== WPP domain interacting protein 3 (WIP3), Arabidopsis thaliana [A0A1I9LSR4] ==

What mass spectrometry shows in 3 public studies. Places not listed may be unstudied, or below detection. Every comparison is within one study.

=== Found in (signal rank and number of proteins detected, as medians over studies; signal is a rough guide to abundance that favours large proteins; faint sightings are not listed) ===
  whole plant; no. 4900 of 10000 (1 study)

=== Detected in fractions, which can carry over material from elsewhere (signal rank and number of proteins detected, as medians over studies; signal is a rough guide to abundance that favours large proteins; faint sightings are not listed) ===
  leaf nuclei, nuclear extract; no. 440 of 1600 (1 study)

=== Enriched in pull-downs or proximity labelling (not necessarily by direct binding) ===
  CASP1-TurboID vs plasma membrane TurboID (SYP122), in streptavidin pull-downs from roots of Arabidopsis thaliana seedlings fed biotin: quantified only in CASP1-TurboID (n=3)